== Whole-cell proteome of human hTERT RPE-1 retinal pigment epithelial cells (1 to 228 of 4575) ==

hTERT RPE-1 is a telomerase-immortalized, non-transformed human retinal pigment epithelial cell line that is widely used as a near-normal model for cell biology. The cells were grown in culture, and some were electroporated, the procedure used to deliver purified proteins into cells. All were harvested after an hour of recovery and analysed as whole-cell lysates. This page pools electroporated and untreated cells to describe the baseline protein content of the line.

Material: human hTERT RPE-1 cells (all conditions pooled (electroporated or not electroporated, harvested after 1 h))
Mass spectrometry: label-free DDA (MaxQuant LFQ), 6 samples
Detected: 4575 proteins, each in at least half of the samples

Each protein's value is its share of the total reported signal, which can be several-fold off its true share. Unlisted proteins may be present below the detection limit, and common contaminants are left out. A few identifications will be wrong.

Actin, cytoplasmic 2 (ACTG1): 2.9%; Tubulin alpha-1B chain (TUBA1B): 2.6%; Glyceraldehyde-3-phosphate dehydrogenase (GAPDH): 2.1%; Profilin-1 (PFN1): 1.8%; Vimentin (VIM): 1.6%; Histone H2B type 1-C/E/F/G/I (H2BC4/H2BC12L/H2BC12/…): 1.4%; Annexin A2 (ANXA2/ANXA2P2): 1.3%; Protein S100-A6 (S100A6): 1.1%; Triosephosphate isomerase (TPI1): 0.98%; Tubulin beta-4B chain (TUBB4B): 0.94%; Tubulin beta chain (TUBB): 0.91%; Histone H4 (H4C1): 0.79%.
Cofilin-1 (CFL1): 0.71%; Myosin light polypeptide 6 (MYL6): 0.68%; 60 kDa heat shock protein, mitochondrial (HSPD1): 0.67%; Nucleophosmin (NPM1): 0.67%; L-lactate dehydrogenase A chain (LDHA): 0.62%; Large ribosomal subunit protein P1 (RPLP1): 0.6%; 14-3-3 protein zeta/delta (YWHAZ): 0.59%; Pyruvate kinase PKM (PKM): 0.57%; Transgelin-2 (TAGLN2): 0.57%; Alpha-enolase (ENO1): 0.56%; Phosphoglycerate mutase 1 (PGAM1): 0.55%; Elongation factor 1-alpha 1 (EEF1A1/EEF1A1P5): 0.53%.
Large ribosomal subunit protein uL10 (RPLP0): 0.52%; Elongation factor 2 (EEF2): 0.52%; Histone H3.2 (H3C15): 0.52%; Fructose-bisphosphate aldolase A (ALDOA): 0.51%; Annexin A1 (ANXA1): 0.51%; Filamin-A (FLNA): 0.5%; Heterogeneous nuclear ribonucleoprotein A1 (HNRNPA1): 0.49%; Histone H2AX (H2AX/H2AC1): 0.47%; Vinculin (VCL): 0.45%; Alpha-actinin-4 (ACTN4): 0.44%; 14-3-3 protein epsilon (YWHAE): 0.44%; Protein disulfide-isomerase A3 (PDIA3): 0.43%.
Annexin A5 (ANXA5): 0.42%; Ubiquitin-ribosomal protein eS31 fusion protein (RPS27A/UBC): 0.41%; Exportin-2 (CSE1L): 0.4%; Heat shock cognate 71 kDa protein (HSPA8): 0.4%; Heterogeneous nuclear ribonucleoprotein K (HNRNPK): 0.4%; Heat shock protein HSP 90-beta (HSP90AB1): 0.4%; L-lactate dehydrogenase B chain (LDHB): 0.39%; Tubulin beta-2B chain (TUBB2B): 0.39%; Myosin-9 (MYH9): 0.39%; 14-3-3 protein theta (YWHAQ): 0.39%; Thymosin beta-10 (TMSB10): 0.38%; Galectin-1 (LGALS1): 0.36%.
Endoplasmin (HSP90B1): 0.35%; Histone H1.2 (H1-2/H1-3): 0.33%; Small ribosomal subunit protein uS15 (RPS13): 0.33%; Small ribosomal subunit protein uS2 (RPSA/RPSA2): 0.32%; Small ribosomal subunit protein uS7 (RPS5): 0.32%; Peptidyl-prolyl cis-trans isomerase A (PPIA): 0.32%; Heterogeneous nuclear ribonucleoproteins A2/B1 (HNRNPA2B1): 0.29%; T-complex protein 1 subunit zeta (CCT6A): 0.28%; Small ribosomal subunit protein eS7 (RPS7): 0.28%; Ezrin (EZR): 0.28%; Large ribosomal subunit protein P2 (RPLP2): 0.27%; Peroxiredoxin-2 (PRDX2): 0.27%.
Tubulin beta-6 chain (TUBB6): 0.27%; ADP-ribosylation factor 1 (ARF1/ARF3): 0.27%; Nucleolin (NCL): 0.26%; Superoxide dismutase [Cu-Zn] (SOD1): 0.25%; Calreticulin (CALR): 0.25%; Transitional endoplasmic reticulum ATPase (VCP): 0.25%; Heat shock protein HSP 90-alpha (HSP90AA1): 0.24%; Tropomyosin alpha-3 chain (TPM3): 0.24%; Chloride intracellular channel protein 1 (CLIC1): 0.23%; Protein-glutamine gamma-glutamyltransferase 2 (TGM2): 0.23%; Endoplasmic reticulum chaperone BiP (HSPA5): 0.22%; Histone H1.5 (H1-5): 0.22%.
Protein disulfide-isomerase A6 (PDIA6): 0.22%; Moesin (MSN): 0.22%; Malate dehydrogenase, mitochondrial (MDH2): 0.22%; Polypyrimidine tract-binding protein 1 (PTBP1): 0.21%; Transketolase (TKT): 0.21%; T-complex protein 1 subunit beta (CCT2): 0.21%; Ubiquitin-like modifier-activating enzyme 1 (UBA1): 0.2%; Protein disulfide-isomerase (P4HB): 0.2%; ATP synthase F(1) complex subunit beta, mitochondrial (ATP5F1B): 0.2%; Nuclear pore complex protein Nup205 (NUP205): 0.2%; Protein S100-A11 (S100A11): 0.2%; Thioredoxin (TXN): 0.2%.
ADP/ATP translocase 2 (SLC25A5): 0.2%; Small ribosomal subunit protein eS17 (RPS17): 0.19%; REST corepressor 1 (RCOR1): 0.19%; Eukaryotic translation initiation factor 5A-1 (EIF5A/EIF5AL1): 0.19%; Talin-1 (TLN1): 0.19%; Ras-related protein Rab-1A (RAB1A): 0.18%; Metallothionein-2 (MT2A/MT1G): 0.18%; Neuroblast differentiation-associated protein AHNAK (AHNAK): 0.18%; GTP-binding nuclear protein Ran (RAN): 0.18%; Stathmin (STMN1): 0.18%; Actin-related protein 3 (ACTR3): 0.17%; Serpin H1 (SERPINH1): 0.17%.
Large ribosomal subunit protein uL6 (RPL9): 0.17%; Large ribosomal subunit protein eL31 (RPL31): 0.17%; Small ribosomal subunit protein uS5 (RPS2): 0.17%; Peptidyl-prolyl cis-trans isomerase FKBP1A (FKBP1A): 0.16%; Adenylyl cyclase-associated protein 1 (CAP1): 0.16%; Elongation factor 1-beta (EEF1B2): 0.16%; 14-3-3 protein beta/alpha (YWHAB): 0.16%; Nucleoside diphosphate kinase B (NME2/NME2P1): 0.16%; Importin-5 (IPO5): 0.16%; RPS10: 0.16%; Cathepsin D (CTSD): 0.16%; Heterogeneous nuclear ribonucleoprotein U (HNRNPU): 0.15%.
Integrin beta-1 (ITGB1): 0.15%; Importin subunit beta-1 (KPNB1): 0.15%; BRCA2-interacting transcriptional repressor EMSY (EMSY): 0.15%; CD44 antigen (CD44): 0.15%; Annexin (ANXA6): 0.15%; Fatty acid synthase (FASN): 0.15%; Tropomyosin alpha-4 chain (TPM4): 0.14%; Barrier-to-autointegration factor (BANF1): 0.14%; Histone H2B type 2-E (H2BC21/H2BC11/H2BC3/…): 0.14%; Heterogeneous nuclear ribonucleoprotein H (HNRNPH1): 0.14%; Serine/threonine-protein phosphatase 2A 65 kDa regulatory subunit A alpha isoform (PPP2R1A): 0.14%; ADP-ribosylation factor 4 (ARF4): 0.14%.
T-complex protein 1 subunit alpha (TCP1): 0.14%; Elongation factor 1-gamma (EEF1G): 0.14%; Macrophage migration inhibitory factor (MIF): 0.14%; Cytoplasmic dynein 1 heavy chain 1 (DYNC1H1): 0.14%; T-complex protein 1 subunit epsilon (CCT5): 0.14%; X-ray repair cross-complementing protein 5 (XRCC5): 0.14%; Thioredoxin domain-containing protein 5 (TXNDC5): 0.14%; X-ray repair cross-complementing protein 6 (XRCC6): 0.13%; T-complex protein 1 subunit delta (CCT4): 0.13%; Neutral alpha-glucosidase AB (GANAB): 0.13%; Large ribosomal subunit protein uL3 (RPL3): 0.13%; Rab GDP dissociation inhibitor beta (GDI2): 0.13%.
Thioredoxin-dependent peroxide reductase, mitochondrial (PRDX3): 0.13%; High mobility group protein B1 (HMGB1/HMGB1P1): 0.13%; Prelamin-A/C (LMNA): 0.13%; Matrin-3 (MATR3): 0.13%; Splicing factor, proline- and glutamine-rich (SFPQ): 0.13%; Pinin (PNN): 0.13%; 14-3-3 protein gamma (YWHAG): 0.12%; ATP synthase F(1) complex subunit alpha, mitochondrial (ATP5F1A): 0.12%; Small ribosomal subunit protein eS12 (RPS12): 0.12%; Destrin (DSTN): 0.12%; Cell division control protein 42 homolog (CDC42): 0.12%; SH3 domain-binding glutamic acid-rich-like protein 3 (SH3BGRL3): 0.12%.
Adenosine 5'-monophosphoramidase HINT1 (HINT1): 0.12%; Prohibitin 1 (PHB1): 0.12%; SUMO-conjugating enzyme UBC9 (UBE2I): 0.12%; Heterogeneous nuclear ribonucleoprotein F (HNRNPF): 0.12%; Alpha-actinin-1 (ACTN1): 0.12%; Parkinson disease protein 7 (PARK7): 0.12%; High mobility group protein HMG-I/HMG-Y (HMGA1): 0.12%; Guanine nucleotide-binding protein G(I)/G(S)/G(O) subunit gamma-12 (GNG12): 0.12%; Large ribosomal subunit protein uL14 (RPL23): 0.12%; Filamin-C (FLNC): 0.12%; Small ribosomal subunit protein eS1 (RPS3A): 0.11%; Clathrin heavy chain 1 (CLTC): 0.11%.
Calmodulin-3 (CALM3/CALM2/CALM1): 0.11%; Kinesin-like protein KIFC1 (KIFC1): 0.11%; Major vault protein (MVP): 0.11%; Peroxiredoxin-1 (PRDX1): 0.11%; Keratin, type I cytoskeletal 18 (KRT18): 0.11%; Transaldolase (TALDO1): 0.11%; Non-histone chromosomal protein HMG-17 (HMGN2/HMGN3): 0.11%; Heterogeneous nuclear ribonucleoprotein Q (SYNCRIP): 0.11%; Small ribosomal subunit protein uS10 (RPS20): 0.11%; Protein Niban 2 (NIBAN2): 0.11%; ATP-citrate synthase (ACLY): 0.11%; F-actin-capping protein subunit beta (CAPZB): 0.1%.
Nucleosome assembly protein 1-like 1 (NAP1L1): 0.1%; Myc box-dependent-interacting protein 1 (BIN1): 0.1%; Obg-like ATPase 1 (OLA1): 0.1%; Large ribosomal subunit protein eL15 (RPL15): 0.1%; Gamma-enolase (ENO2): 0.1%; Lupus La protein (SSB): 0.1%; Translocon-associated protein subunit delta (SSR4): 0.1%; Plastin-3 (PLS3): 0.1%; Dihydropyrimidinase-related protein 2 (DPYSL2): 0.099%; Proteasome subunit beta type-7 (PSMB7): 0.099%; Heterogeneous nuclear ribonucleoprotein H3 (HNRNPH3): 0.099%; Heat shock protein beta-1 (HSPB1): 0.098%.
Heterogeneous nuclear ribonucleoproteins C1/C2 (HNRNPC): 0.097%; Ubiquitin-conjugating enzyme E2 L3 (UBE2L3/UBE2L5): 0.096%; Utrophin (UTRN): 0.095%; Reticulon-4 (RTN4): 0.094%; Large ribosomal subunit protein uL23 (RPL23A): 0.094%; Interleukin enhancer-binding factor 2 (ILF2): 0.094%; Ubiquitin carboxyl-terminal hydrolase isozyme L1 (UCHL1): 0.094%; Spectrin alpha chain, non-erythrocytic 1 (SPTAN1): 0.094%; KH domain-containing, RNA-binding, signal transduction-associated protein 1 (KHDRBS1): 0.094%; Cytoskeleton-associated protein 4 (CKAP4): 0.094%; Peroxiredoxin-6 (PRDX6): 0.093%; 14-3-3 protein eta (YWHAH): 0.093%.
T-complex protein 1 subunit eta (CCT7): 0.092%; Small ribosomal subunit protein RACK1 (RACK1): 0.092%; ATP-dependent RNA helicase A (DHX9): 0.092%; 26S proteasome non-ATPase regulatory subunit 7 (PSMD7): 0.092%; Poly(rC)-binding protein 2 (PCBP2): 0.091%; DNA repair nuclease/redox regulator APEX1 (APEX1): 0.091%; Keratin, type II cytoskeletal 8 (KRT8): 0.09%; Retinaldehyde dehydrogenase 3 (ALDH1A3): 0.09%; Myristoylated alanine-rich C-kinase substrate (MARCKS): 0.088%; Myosin regulatory light chain 12A (MYL12A): 0.087%; Bifunctional purine biosynthesis protein ATIC (ATIC): 0.087%; Elongation factor 1-delta (EEF1D): 0.087%.
Calnexin (CANX): 0.087%; Neutral cholesterol ester hydrolase 1 (NCEH1): 0.087%; Large ribosomal subunit protein uL16 (RPL10): 0.086%; ATP-dependent RNA helicase DDX3X (DDX3X): 0.086%; Calponin-2 (CNN2): 0.086%; Calpain small subunit 1 (CAPNS1): 0.086%; Phosphoglycerate kinase 1 (PGK1): 0.086%; Polyadenylate-binding protein 1 (PABPC1): 0.086%; Melanoma-associated antigen D2 (MAGED2): 0.085%; Lysosome-associated membrane glycoprotein 2 (LAMP2): 0.085%; Activator of 90 kDa heat shock protein ATPase homolog 1 (AHSA1): 0.085%; Enoyl-CoA hydratase, mitochondrial (ECHS1): 0.085%.
5'-nucleotidase (NT5E): 0.085%; Eukaryotic initiation factor 4A-I (EIF4A1): 0.085%; Inosine-5'-monophosphate dehydrogenase 2 (IMPDH2): 0.084%; Transforming protein RhoA (RHOA): 0.084%; Signal recognition particle 14 kDa protein (SRP14): 0.084%; Eukaryotic translation initiation factor 4H (EIF4H): 0.083%; Ras GTPase-activating protein-binding protein 1 (G3BP1): 0.083%; Small ribosomal subunit protein eS8 (RPS8): 0.083%; Serine/threonine-protein phosphatase PP1-beta catalytic subunit (PPP1CB): 0.082%; 6-phosphogluconate dehydrogenase, decarboxylating (PGD): 0.081%; D-3-phosphoglycerate dehydrogenase (PHGDH): 0.081%; T-complex protein 1 subunit gamma (CCT3): 0.081%.

The most abundant proteins are cytoskeletal (actin, tubulins, profilin, cofilin, vimentin), glycolytic enzymes (GAPDH, triosephosphate isomerase, enolase, lactate dehydrogenase A) and core histones. That mix is typical of a proliferating cultured cell. High vimentin, annexins A1 and A2, S100A6 and galectin-1 fit the mesenchymal-like character that RPE-1 cells acquire in culture.